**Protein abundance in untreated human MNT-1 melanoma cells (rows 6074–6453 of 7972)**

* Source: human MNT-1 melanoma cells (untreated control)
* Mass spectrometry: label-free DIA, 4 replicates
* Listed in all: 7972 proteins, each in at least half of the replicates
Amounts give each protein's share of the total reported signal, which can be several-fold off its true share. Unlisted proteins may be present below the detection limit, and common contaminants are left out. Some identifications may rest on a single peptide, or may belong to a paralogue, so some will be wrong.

6074. SUN1 SUN domain-containing protein 1 — 7.6 ppm
6075. MINPP1 Multiple inositol polyphosphate phosphatase 1 — 7.6 ppm
6076. CHD9 Chromodomain-helicase-DNA-binding protein 9 — 7.5 ppm
6077. WDR72 WD repeat-containing protein 72 — 7.5 ppm
6078. CYHR1 Cysteine and histidine-rich protein 1 — 7.5 ppm
6079. KLHDC4 Kelch domain-containing protein 4 — 7.5 ppm
6080. CCNDBP1 Cyclin-D1-binding protein 1 — 7.5 ppm
6081. DDHD1 Phospholipase DDHD1 — 7.5 ppm
6082. SETD2 Histone-lysine N-methyltransferase SETD2 — 7.5 ppm
6083. F8A1 40-kDa huntingtin-associated protein — 7.5 ppm
6084. HDAC4 Histone deacetylase 4 — 7.5 ppm
6085. OSBPL5 Oxysterol-binding protein-related protein 5 — 7.5 ppm
6086. OCM2/OCM Oncomodulin-2 — 7.5 ppm, detected in 3 of 4
6087. ERCC5 DNA excision repair protein ERCC-5 — 7.5 ppm
6088. AKAP11 A-kinase anchor protein 11 — 7.5 ppm
6089. STK17B Serine/threonine-protein kinase 17B — 7.5 ppm
6090. PYGO2 Pygopus homolog 2 — 7.5 ppm
6091. TLK2 Serine/threonine-protein kinase tousled-like 2 — 7.5 ppm
6092. MBLAC1 Metallo-beta-lactamase domain-containing protein 1 — 7.5 ppm
6093. GABRB3 Gamma-aminobutyric acid receptor subunit beta-3 — 7.5 ppm
6094. KIF20A Kinesin-like protein KIF20A — 7.5 ppm
6095. DNMT3A DNA (cytosine-5)-methyltransferase 3A — 7.5 ppm
6096. STRIP2 Striatin-interacting protein 2 — 7.5 ppm
6097. GPATCH1 G patch domain-containing protein 1 — 7.5 ppm
6098. DAB2IP Disabled homolog 2-interacting protein — 7.5 ppm
6099. HIF3A Hypoxia-inducible factor 3-alpha — 7.5 ppm
6100. NUBPL Iron-sulfur cluster transfer protein NUBPL — 7.4 ppm
6101. IFT81 Intraflagellar transport protein 81 homolog — 7.4 ppm
6102. SETD1A Histone-lysine N-methyltransferase SETD1A — 7.4 ppm
6103. SDR39U1 Epimerase family protein SDR39U1 — 7.4 ppm
6104. BLTP3B Bridge-like lipid transfer protein family member 3B — 7.4 ppm
6105. RAI1 Retinoic acid-induced protein 1 — 7.4 ppm
6106. PDK2 [Pyruvate dehydrogenase (acetyl-transferring)] kinase isozyme 2, mitochondrial — 7.4 ppm
6107. LZTR1 Leucine-zipper-like transcriptional regulator 1 — 7.4 ppm
6108. WASF1 Actin-binding protein WASF1 — 7.4 ppm
6109. SLC25A14 Brain mitochondrial carrier protein 1 — 7.4 ppm
6110. PHYKPL 5-phosphohydroxy-L-lysine phospho-lyase — 7.4 ppm
6111. SRGAP2 SLIT-ROBO Rho GTPase-activating protein 2 — 7.4 ppm
6112. BLTP3A Bridge-like lipid transfer protein family member 3A — 7.4 ppm
6113. CHML Rab proteins geranylgeranyltransferase component A 2 — 7.4 ppm
6114. SLC5A3 Sodium/myo-inositol cotransporter — 7.4 ppm
6115. PSMG4 Proteasome assembly chaperone 4 — 7.4 ppm
6116. SLC35F5 Solute carrier family 35 member F5 — 7.4 ppm
6117. SH3BP5L SH3 domain-binding protein 5-like — 7.4 ppm
6118. EPN2 Epsin-2 — 7.4 ppm
6119. CA5B Carbonic anhydrase 5B, mitochondrial — 7.4 ppm
6120. SIPA1L2 Signal-induced proliferation-associated 1-like protein 2 — 7.4 ppm
6121. FERRY3 Ferry endosomal RAB5 effector complex subunit 3 — 7.4 ppm
6122. INO80E INO80 complex subunit E — 7.4 ppm
6123. EMC9 ER membrane protein complex subunit 9 — 7.3 ppm
6124. CKAP2L Cytoskeleton-associated protein 2-like — 7.3 ppm
6125. PTPRF Receptor-type tyrosine-protein phosphatase F — 7.3 ppm
6126. SCAND1 SCAN domain-containing protein 1 — 7.3 ppm
6127. EPHX2 Bifunctional epoxide hydrolase 2 — 7.3 ppm
6128. MCRIP2 MAPK regulated corepressor interacting protein 2 — 7.3 ppm
6129. PROSER2 Proline and serine-rich protein 2 — 7.3 ppm
6130. ELP4 Elongator complex protein 4 — 7.3 ppm
6131. PDCD2 Programmed cell death protein 2 — 7.3 ppm
6132. ITPR1 Inositol 1,4,5-trisphosphate-gated calcium channel ITPR1 — 7.3 ppm
6133. VEZF1 Vascular endothelial zinc finger 1 — 7.3 ppm
6134. FAM185A Protein FAM185A — 7.3 ppm
6135. TCP11L1 T-complex protein 11-like protein 1 — 7.3 ppm
6136. SPATA33 Spermatogenesis-associated protein 33 — 7.3 ppm
6137. LRATD2 Protein LRATD2 — 7.3 ppm
6138. SCAI Protein SCAI — 7.3 ppm
6139. GABRA3 Gamma-aminobutyric acid receptor subunit alpha-3 — 7.3 ppm
6140. PHF2 Lysine-specific demethylase PHF2 — 7.3 ppm
6141. KIAA0513 Uncharacterized protein KIAA0513 — 7.3 ppm
6142. ELK1 ETS domain-containing protein Elk-1 — 7.3 ppm
6143. MCUR1 Mitochondrial calcium uniporter regulator 1 — 7.3 ppm
6144. TTF1 Transcription termination factor 1 — 7.3 ppm
6145. DNMBP Dynamin-binding protein — 7.3 ppm
6146. DUSP22 Dual specificity protein phosphatase 22 — 7.2 ppm
6147. TUFT1 Tuftelin — 7.2 ppm
6148. MTFMT Methionyl-tRNA formyltransferase, mitochondrial — 7.2 ppm
6149. TUT1 Speckle targeted PIP5K1A-regulated poly(A) polymerase — 7.2 ppm
6150. VPS8 Vacuolar protein sorting-associated protein 8 homolog — 7.2 ppm
6151. HAUS6 HAUS augmin-like complex subunit 6 — 7.2 ppm
6152. BIRC5 Baculoviral IAP repeat-containing protein 5 — 7.2 ppm
6153. PDE8A High affinity cAMP-specific and IBMX-insensitive 3',5'-cyclic phosphodiesterase 8A — 7.2 ppm
6154. TIMELESS Protein timeless homolog — 7.2 ppm
6155. TAF8 Transcription initiation factor TFIID subunit 8 — 7.2 ppm
6156. MTHFSD Methenyltetrahydrofolate synthase domain-containing protein — 7.2 ppm
6157. KLHL22 Kelch-like protein 22 — 7.2 ppm
6158. PARP9 Protein mono-ADP-ribosyltransferase PARP9 — 7.2 ppm
6159. ZNF592 Zinc finger protein 592 — 7.2 ppm
6160. SMO Protein smoothened — 7.2 ppm
6161. FAM168A Protein FAM168A — 7.2 ppm
6162. NAALADL1 Aminopeptidase NAALADL1 — 7.2 ppm
6163. PPIL2 RING-type E3 ubiquitin-protein ligase PPIL2 — 7.2 ppm
6164. NAPB Beta-soluble NSF attachment protein — 7.2 ppm
6165. AFTPH Aftiphilin — 7.2 ppm
6166. NMI N-myc-interactor — 7.2 ppm
6167. TAF12 Transcription initiation factor TFIID subunit 12 — 7.2 ppm
6168. SHKBP1 SH3KBP1-binding protein 1 — 7.2 ppm
6169. RIC8B Chaperone Ric-8B — 7.2 ppm
6170. GEMIN8 Gem-associated protein 8 — 7.2 ppm
6171. NBEAL1 Neurobeachin-like protein 1 — 7.2 ppm
6172. CLK2 Dual specificity protein kinase CLK2 — 7.1 ppm
6173. PUS3 tRNA pseudouridine(38/39) synthase — 7.1 ppm
6174. BCOR BCL-6 corepressor — 7.1 ppm
6175. PCGF3 Polycomb group RING finger protein 3 — 7.1 ppm
6176. DYNC2I2 Cytoplasmic dynein 2 intermediate chain 2 — 7.1 ppm
6177. EDRF1 Erythroid differentiation-related factor 1 — 7.1 ppm
6178. CENPC Centromere protein C — 7.1 ppm
6179. TCIRG1 V-type proton ATPase 116 kDa subunit a 3 — 7.1 ppm
6180. MAML1 Mastermind-like protein 1 — 7.1 ppm
6181. SLC37A3 Sugar phosphate exchanger 3 — 7.1 ppm
6182. USP30 Ubiquitin carboxyl-terminal hydrolase 30 — 7.1 ppm
6183. KDELR3 ER lumen protein-retaining receptor 3 — 7.1 ppm
6184. FNDC3B Fibronectin type III domain-containing protein 3B — 7.1 ppm
6185. DTNB Dystrobrevin beta — 7.1 ppm
6186. IRF5 Interferon regulatory factor 5 — 7.1 ppm
6187. XPR1 Solute carrier family 53 member 1 — 7.1 ppm
6188. ATF7 Cyclic AMP-dependent transcription factor ATF-7 — 7.1 ppm
6189. NR3C1 Glucocorticoid receptor — 7.1 ppm
6190. DSCAML1 Cell adhesion molecule DSCAML1 — 7.1 ppm
6191. ADGRE5 Adhesion G protein-coupled receptor E5 — 7.1 ppm
6192. LIX1L LIX1-like protein — 7.1 ppm
6193. PLSCR3 Phospholipid scramblase 3 — 7 ppm
6194. TBPL1 TATA box-binding protein-like 1 — 7 ppm
6195. JMY Junction-mediating and -regulatory protein — 7 ppm
6196. ESPL1 Separin — 7 ppm
6197. ABL1 Tyrosine-protein kinase ABL1 — 7 ppm
6198. GSTM1 Glutathione S-transferase Mu 1 — 7 ppm
6199. TRAF5 TNF receptor-associated factor 5 — 7 ppm
6200. TXNRD3 Thioredoxin reductase 3 — 7 ppm
6201. FAM98C Protein FAM98C — 7 ppm
6202. TDP1 Tyrosyl-DNA phosphodiesterase 1 — 7 ppm
6203. RHBDD3 Rhomboid domain-containing protein 3 — 7 ppm
6204. FPGT Fucose-1-phosphate guanylyltransferase — 7 ppm
6205. LRRC4B Leucine-rich repeat-containing protein 4B — 7 ppm
6206. IQGAP3 Ras GTPase-activating-like protein IQGAP3 — 7 ppm
6207. KRIT1 Krev interaction trapped protein 1 — 7 ppm
6208. PGS1 CDP-diacylglycerol--glycerol-3-phosphate 3-phosphatidyltransferase, mitochondrial — 7 ppm
6209. IFI27L2 Interferon alpha-inducible protein 27-like protein 2 — 7 ppm
6210. TTYH2 Protein tweety homolog 2 — 7 ppm
6211. LMBRD1 Lysosomal cobalamin transport escort protein LMBD1 — 7 ppm
6212. FOXRED2 FAD-dependent oxidoreductase domain-containing protein 2 — 7 ppm
6213. ATG16L1 Autophagy-related protein 16-1 — 7 ppm
6214. POLD4 DNA polymerase delta subunit 4 — 6.9 ppm
6215. MAPDA N6-Methyl-AMP deaminase — 6.9 ppm
6216. ANKS1A Ankyrin repeat and SAM domain-containing protein 1A — 6.9 ppm
6217. PRKAG2 5'-AMP-activated protein kinase subunit gamma-2 — 6.9 ppm
6218. TMEM179B Transmembrane protein 179B — 6.9 ppm
6219. INTS2 Integrator complex subunit 2 — 6.9 ppm
6220. RBPJ Recombining binding protein suppressor of hairless — 6.9 ppm
6221. MAP1B Microtubule-associated protein 1B — 6.9 ppm
6222. PITPNC1 Cytoplasmic phosphatidylinositol transfer protein 1 — 6.9 ppm
6223. SLU7 Pre-mRNA-splicing factor SLU7 — 6.9 ppm
6224. NDEL1 Nuclear distribution protein nudE-like 1 — 6.9 ppm
6225. NBR1 Next to BRCA1 gene 1 protein — 6.9 ppm
6226. FBXO9 F-box only protein 9 — 6.9 ppm
6227. WDR76 WD repeat-containing protein 76 — 6.9 ppm
6228. CTDSPL CTD small phosphatase-like protein — 6.9 ppm
6229. HMMR Hyaluronan mediated motility receptor — 6.9 ppm
6230. BORCS6 BLOC-1-related complex subunit 6 — 6.9 ppm
6231. GTPBP6 Putative GTP-binding protein 6 — 6.9 ppm
6232. CLK1 Dual specificity protein kinase CLK1 — 6.9 ppm
6233. TUBGCP6 Gamma-tubulin complex component 6 — 6.9 ppm
6234. ARRB2 Beta-arrestin-2 — 6.9 ppm
6235. MTMR12 Myotubularin-related protein 12 — 6.9 ppm
6236. MIGA1 Mitoguardin 1 — 6.8 ppm
6237. TRMT11 tRNA (guanine(10)-N(2))-methyltransferase TRMT11 — 6.8 ppm
6238. OGG1 N-glycosylase/DNA lyase — 6.8 ppm
6239. MRS2 Magnesium transporter MRS2 homolog, mitochondrial — 6.8 ppm
6240. PCMTD2 Protein-L-isoaspartate O-methyltransferase domain-containing protein 2 — 6.8 ppm
6241. PDZD8 PDZ domain-containing protein 8 — 6.8 ppm
6242. FBLN1 Fibulin-1 — 6.8 ppm
6243. KLHL7 Kelch-like protein 7 — 6.8 ppm
6244. PEX13 Peroxisomal membrane protein PEX13 — 6.8 ppm
6245. RNF11 RING finger protein 11 — 6.8 ppm
6246. JADE3 Protein Jade-3 — 6.8 ppm
6247. TSKU Tsukushi — 6.8 ppm
6248. CENPP Centromere protein P — 6.8 ppm
6249. ACAD10 Acyl-CoA dehydrogenase family member 10 — 6.8 ppm
6250. SLC39A10 Zinc transporter ZIP10 — 6.8 ppm
6251. SAMD1 Sterile alpha motif domain-containing protein 1 — 6.8 ppm
6252. PEMT Phosphatidylethanolamine N-methyltransferase — 6.7 ppm
6253. ZDHHC13 Palmitoyltransferase ZDHHC13 — 6.7 ppm
6254. KRT8 Keratin, type II cytoskeletal 8 — 6.7 ppm
6255. PTTG1/PTTG2 Securin — 6.7 ppm
6256. B3GNT2 N-acetyllactosaminide beta-1,3-N-acetylglucosaminyltransferase 2 — 6.7 ppm
6257. DOP1A Protein DOP1A — 6.7 ppm
6258. VANGL2 Vang-like protein 2 — 6.7 ppm
6259. PRNP Major prion protein — 6.7 ppm
6260. SCARF2 Scavenger receptor class F member 2 — 6.7 ppm
6261. CHPF Chondroitin sulfate synthase 2 — 6.7 ppm
6262. CDC25C M-phase inducer phosphatase 3 — 6.7 ppm
6263. GEMIN2 Gem-associated protein 2 — 6.7 ppm
6264. MGA MAX gene-associated protein — 6.7 ppm
6265. NUP42 Nucleoporin NUP42 — 6.7 ppm
6266. KIF13A Kinesin-like protein KIF13A — 6.7 ppm
6267. NEO1 Neogenin — 6.7 ppm
6268. SYTL4 Synaptotagmin-like protein 4 — 6.7 ppm
6269. PHF20L1 PHD finger protein 20-like protein 1 — 6.7 ppm
6270. INPP5A Inositol polyphosphate-5-phosphatase A — 6.7 ppm
6271. EFR3B Protein EFR3 homolog B — 6.7 ppm
6272. WDR73 Integrator complex assembly factor WDR73 — 6.7 ppm
6273. FBXL20 F-box/LRR-repeat protein 20 — 6.7 ppm
6274. AFG1L AFG1-like ATPase — 6.6 ppm
6275. PIGA Phosphatidylinositol N-acetylglucosaminyltransferase subunit A — 6.6 ppm
6276. IP6K1 Inositol hexakisphosphate kinase 1 — 6.6 ppm
6277. PHC1 Polyhomeotic-like protein 1 — 6.6 ppm
6278. ANKRD17 Ankyrin repeat domain-containing protein 17 — 6.6 ppm
6279. DDX59 Probable ATP-dependent RNA helicase DDX59 — 6.6 ppm
6280. UBXN8 UBX domain-containing protein 8 — 6.6 ppm
6281. ENSEMBL:ENSBTAP00000018574 — 6.6 ppm
6282. GID4 Glucose-induced degradation protein 4 homolog — 6.6 ppm
6283. MIGA2 Mitoguardin 2 — 6.6 ppm
6284. CRLS1 Cardiolipin synthase (CMP-forming) — 6.6 ppm
6285. MTCL2 Microtubule cross-linking factor 2 — 6.6 ppm
6286. GGT7 Glutathione hydrolase 7 — 6.6 ppm
6287. ROBO2 Roundabout homolog 2 — 6.6 ppm
6288. BRPF1 Peregrin — 6.6 ppm
6289. SNTA1 Alpha-1-syntrophin — 6.6 ppm
6290. CENPH Centromere protein H — 6.6 ppm
6291. ZBTB21 Zinc finger and BTB domain-containing protein 21 — 6.6 ppm
6292. MEGF9 Multiple epidermal growth factor-like domains protein 9 — 6.6 ppm
6293. ZBTB43 Zinc finger and BTB domain-containing protein 43 — 6.6 ppm
6294. ZFYVE21 Zinc finger FYVE domain-containing protein 21 — 6.6 ppm
6295. NAA16 N-alpha-acetyltransferase 16, NatA auxiliary subunit — 6.6 ppm
6296. BBS2 BBSome complex member BBS2 — 6.6 ppm
6297. CUL7 Cullin-7 — 6.6 ppm
6298. ZKSCAN1 Zinc finger protein with KRAB and SCAN domains 1 — 6.5 ppm
6299. SS18L2 SS18-like protein 2 — 6.5 ppm
6300. MCOLN3 Mucolipin-3 — 6.5 ppm
6301. FBXL16 F-box/LRR-repeat protein 16 — 6.5 ppm
6302. GPALPP1 GPALPP motifs-containing protein 1 — 6.5 ppm
6303. CCPG1 Cell cycle progression protein 1 — 6.5 ppm
6304. RFX7 DNA-binding protein RFX7 — 6.5 ppm
6305. EXT2 Exostosin-2 — 6.5 ppm
6306. MTCL3 Microtubule cross-linking factor 3 — 6.5 ppm
6307. FAM89A Protein FAM89A — 6.5 ppm
6308. TMEM87B Transmembrane protein 87B — 6.5 ppm
6309. TGFBRAP1 Transforming growth factor-beta receptor-associated protein 1 — 6.5 ppm
6310. TPRG1L Tumor protein p63-regulated gene 1-like protein — 6.5 ppm
6311. VAMP2 Vesicle-associated membrane protein 2 — 6.5 ppm
6312. MAPKBP1 Mitogen-activated protein kinase-binding protein 1 — 6.5 ppm
6313. OBSL1 Obscurin-like protein 1 — 6.5 ppm
6314. PRKAB2 5'-AMP-activated protein kinase subunit beta-2 — 6.5 ppm
6315. RAP2A Ras-related protein Rap-2a — 6.5 ppm
6316. ZRSR2P1/ZRSR2 U2 small nuclear ribonucleoprotein auxiliary factor 35 kDa subunit-related protein 1 — 6.5 ppm
6317. IGF2 Insulin-like growth factor 2 — 6.5 ppm
6318. ZNF512B Zinc finger protein 512B — 6.5 ppm
6319. SERGEF Secretion-regulating guanine nucleotide exchange factor — 6.5 ppm
6320. SKA2 Spindle and kinetochore-associated protein 2 — 6.5 ppm
6321. USP4 Ubiquitin carboxyl-terminal hydrolase 4 — 6.5 ppm
6322. ZYG11B Protein zyg-11 homolog B — 6.5 ppm
6323. UNC93B1 Protein unc-93 homolog B1 — 6.5 ppm
6324. METTL26 Methyltransferase-like 26 — 6.5 ppm
6325. SAP30L Histone deacetylase complex subunit SAP30L — 6.5 ppm
6326. BLTP2 Bridge-like lipid transfer protein family member 2 — 6.4 ppm
6327. ARMCX5 Armadillo repeat-containing X-linked protein 5 — 6.4 ppm
6328. RGPD5 RANBP2-like and GRIP domain-containing protein 5/6 — 6.4 ppm
6329. DEPDC5 GATOR1 complex protein DEPDC5 — 6.4 ppm
6330. TRUB2 Pseudouridylate synthase TRUB2, mitochondrial — 6.4 ppm
6331. RAP1A Ras-related protein Rap-1A — 6.4 ppm
6332. LRRC28 Leucine-rich repeat-containing protein 28 — 6.4 ppm
6333. SLC9A8 Sodium/hydrogen exchanger 8 — 6.4 ppm
6334. PLEKHA1 Pleckstrin homology domain-containing family A member 1 — 6.4 ppm
6335. FIG4 Polyphosphoinositide phosphatase — 6.4 ppm
6336. RSAD1 Radical S-adenosyl methionine domain-containing protein 1, mitochondrial — 6.4 ppm
6337. TOP3B DNA topoisomerase 3-beta-1 — 6.4 ppm
6338. CERS1 Ceramide synthase 1 — 6.4 ppm
6339. CEP128 Centrosomal protein of 128 kDa — 6.4 ppm
6340. TPRN Taperin — 6.4 ppm
6341. BAMBI BMP and activin membrane-bound inhibitor homolog — 6.4 ppm
6342. PAPOLG Poly(A) polymerase gamma — 6.4 ppm
6343. HAUS1 HAUS augmin-like complex subunit 1 — 6.4 ppm
6344. FRMD6 FERM domain-containing protein 6 — 6.4 ppm
6345. BBS7 BBSome complex member BBS7 — 6.4 ppm
6346. ATG4C Cysteine protease ATG4C — 6.3 ppm
6347. MBOAT2 Membrane-bound glycerophospholipid O-acyltransferase 2 — 6.3 ppm
6348. IRAK1 Interleukin-1 receptor-associated kinase 1 — 6.3 ppm
6349. ARHGEF16 Rho guanine nucleotide exchange factor 16 — 6.3 ppm
6350. PIK3AP1 Phosphoinositide 3-kinase adapter protein 1 — 6.3 ppm
6351. JOSD2 Josephin-2 — 6.3 ppm
6352. IRS2 Insulin receptor substrate 2 — 6.3 ppm
6353. RAB11FIP2 Rab11 family-interacting protein 2 — 6.3 ppm
6354. USP54 Ubiquitin carboxyl-terminal hydrolase 54 — 6.3 ppm
6355. EFR3A Protein EFR3 homolog A — 6.3 ppm
6356. WRAP53 Telomerase Cajal body protein 1 — 6.3 ppm
6357. HDAC11 Histone deacetylase 11 — 6.3 ppm
6358. MTERF1 Transcription termination factor 1, mitochondrial — 6.3 ppm
6359. ANKH Mineralization regulator ANKH — 6.3 ppm
6360. DGKE Diacylglycerol kinase epsilon — 6.3 ppm
6361. FZD7 Frizzled-7 — 6.3 ppm
6362. WNK3 Serine/threonine-protein kinase WNK3 — 6.3 ppm
6363. EFNB1 Ephrin-B1 — 6.3 ppm
6364. NT5C 5'(3')-deoxyribonucleotidase, cytosolic type — 6.3 ppm
6365. OARD1 ADP-ribose glycohydrolase OARD1 — 6.3 ppm
6366. SERPINB8 Serpin B8 — 6.3 ppm
6367. SEMA3C Semaphorin-3C — 6.3 ppm
6368. DENND5B DENN domain-containing protein 5B — 6.3 ppm
6369. CTSV Cathepsin L2 — 6.3 ppm
6370. WWP2 NEDD4-like E3 ubiquitin-protein ligase WWP2 — 6.3 ppm
6371. KDM2B Lysine-specific demethylase 2B — 6.3 ppm
6372. SMARCD3 SWI/SNF-related matrix-associated actin-dependent regulator of chromatin subfamily D member 3 — 6.3 ppm
6373. CDCA3 Cell division cycle-associated protein 3 — 6.2 ppm
6374. SASS6 Spindle assembly abnormal protein 6 homolog — 6.2 ppm
6375. TYSND1 Peroxisomal leader peptide-processing protease — 6.2 ppm
6376. APH1B Gamma-secretase subunit APH-1B — 6.2 ppm
6377. STEAP3 Metalloreductase STEAP3 — 6.2 ppm
6378. TRIM44 Tripartite motif-containing protein 44 — 6.2 ppm
6379. PJA1 E3 ubiquitin-protein ligase Praja-1 — 6.2 ppm
6380. ANKRD13D Ankyrin repeat domain-containing protein 13D — 6.2 ppm
6381. POGLUT2 Protein O-glucosyltransferase 2 — 6.2 ppm
6382. PMS1 PMS1 protein homolog 1 — 6.2 ppm
6383. PRICKLE3 Prickle planar cell polarity protein 3 — 6.2 ppm
6384. BIN3 Bridging integrator 3 — 6.2 ppm, detected in 3 of 4
6385. RC3H2 Roquin-2 — 6.2 ppm
6386. CNN3 Calponin-3 — 6.2 ppm
6387. RYBP RING1 and YY1-binding protein — 6.2 ppm
6388. RNF141 RING finger protein 141 — 6.2 ppm
6389. NECTIN1 Nectin-1 — 6.2 ppm
6390. HAUS8 HAUS augmin-like complex subunit 8 — 6.2 ppm
6391. NDST1 Bifunctional heparan sulfate N-deacetylase/N-sulfotransferase 1 — 6.2 ppm
6392. ARID4A AT-rich interactive domain-containing protein 4A — 6.2 ppm
6393. SYDE1 Rho GTPase-activating protein SYDE1 — 6.2 ppm
6394. SLC25A51 Mitochondrial nicotinamide adenine dinucleotide transporter SLC25A51 — 6.2 ppm
6395. CDCA2 Cell division cycle-associated protein 2 — 6.2 ppm
6396. MBD1 Methyl-CpG-binding domain protein 1 — 6.2 ppm
6397. PTPRJ Receptor-type tyrosine-protein phosphatase eta — 6.1 ppm
6398. MELK Maternal embryonic leucine zipper kinase — 6.1 ppm
6399. PLEKHG3 Pleckstrin homology domain-containing family G member 3 — 6.1 ppm
6400. FAM169A Soluble lamin-associated protein of 75 kDa — 6.1 ppm
6401. FAM120B Constitutive coactivator of peroxisome proliferator-activated receptor gamma — 6.1 ppm
6402. TULP3 Tubby-related protein 3 — 6.1 ppm
6403. PLAAT3 Phospholipase A and acyltransferase 3 — 6.1 ppm
6404. MYL1/MYL3 Myosin light chain 1/3, skeletal muscle isoform — 6.1 ppm
6405. KCTD9 BTB/POZ domain-containing protein KCTD9 — 6.1 ppm
6406. GMFG Glia maturation factor gamma — 6.1 ppm
6407. KMT2B Histone-lysine N-methyltransferase 2B — 6.1 ppm
6408. CNNM3 Metal transporter CNNM3 — 6.1 ppm
6409. HGSNAT Heparan-alpha-glucosaminide N-acetyltransferase — 6.1 ppm
6410. NFRKB Nuclear factor related to kappa-B-binding protein — 6.1 ppm
6411. ACP5 Tartrate-resistant acid phosphatase type 5 — 6.1 ppm
6412. MTO1 5-taurinomethyluridine-[tRNA] synthase subunit MTO1, mitochondrial — 6.1 ppm
6413. NEIL2 Endonuclease 8-like 2 — 6.1 ppm
6414. FAM3A Protein FAM3A — 6.1 ppm
6415. NAF1 H/ACA ribonucleoprotein complex non-core subunit NAF1 — 6.1 ppm
6416. FOXP4 Forkhead box protein P4 — 6.1 ppm
6417. CTTNBP2 Cortactin-binding protein 2 — 6.1 ppm
6418. MSL1 Male-specific lethal 1 homolog — 6.1 ppm
6419. GDPGP1 GDP-D-glucose phosphorylase 1 — 6.1 ppm
6420. NRBP2 Nuclear receptor-binding protein 2 — 6 ppm
6421. HPGD 15-hydroxyprostaglandin dehydrogenase [NAD(+)] — 6 ppm
6422. NCOA7 Nuclear receptor coactivator 7 — 6 ppm
6423. SASH1 SAM and SH3 domain-containing protein 1 — 6 ppm
6424. TNFAIP2 Tumor necrosis factor alpha-induced protein 2 — 6 ppm
6425. ZBTB7A Zinc finger and BTB domain-containing protein 7A — 6 ppm
6426. RNF41 E3 ubiquitin-protein ligase NRDP1 — 6 ppm
6427. CLCN2 Chloride channel protein 2 — 6 ppm
6428. ADD2 Beta-adducin — 6 ppm
6429. ING3 Inhibitor of growth protein 3 — 6 ppm
6430. CFAP410 Cilia- and flagella-associated protein 410 — 6 ppm
6431. DAAM1 Disheveled-associated activator of morphogenesis 1 — 6 ppm
6432. CDT1 DNA replication factor Cdt1 — 6 ppm
6433. EPM2A Laforin — 6 ppm
6434. ACACB Acetyl-CoA carboxylase 2 — 6 ppm
6435. FKRP Ribitol 5-phosphate transferase FKRP — 6 ppm
6436. SBF2 Myotubularin-related protein 13 — 6 ppm
6437. LEPROT Leptin receptor gene-related protein — 6 ppm
6438. CSGALNACT2 Chondroitin sulfate N-acetylgalactosaminyltransferase 2 — 6 ppm
6439. FHOD3 FH1/FH2 domain-containing protein 3 — 6 ppm
6440. RAPGEF1 Rap guanine nucleotide exchange factor 1 — 6 ppm
6441. VPS54 Vacuolar protein sorting-associated protein 54 — 6 ppm
6442. RC3H1 Roquin-1 — 6 ppm
6443. GLT8D1 Glycosyltransferase 8 domain-containing protein 1 — 6 ppm
6444. PTCD2 Pentatricopeptide repeat-containing protein 2, mitochondrial — 6 ppm
6445. BRD9 Bromodomain-containing protein 9 — 6 ppm
6446. LMCD1 LIM and cysteine-rich domains protein 1 — 6 ppm
6447. GBA2 Non-lysosomal glucosylceramidase — 6 ppm
6448. CYB5R4 Cytochrome b5 reductase 4 — 6 ppm
6449. KDM4A Lysine-specific demethylase 4A — 6 ppm
6450. MYH11 Myosin-11 — 6 ppm, detected in 2 of 4
6451. RB1CC1 RB1-inducible coiled-coil protein 1 — 6 ppm
6452. PHLPP1 PH domain leucine-rich repeat-containing protein phosphatase 1 — 6 ppm
6453. DOLK Dolichol kinase — 6 ppm